## Plasmodium falciparum Multidrug resistance-associated protein 1 (PF3D7_0112200)

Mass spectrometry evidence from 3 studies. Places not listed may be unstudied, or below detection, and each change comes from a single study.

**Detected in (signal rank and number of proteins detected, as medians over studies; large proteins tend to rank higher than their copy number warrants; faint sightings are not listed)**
asexual blood stage (Plasmodium falciparum with Homo sapiens)  no. 1000 of 5900 (1 study)
cultured cells  no. 1700 of 3800 (2 studies, 870 to 2600)
gametocytes  no. 2200 of 4300 (1 study)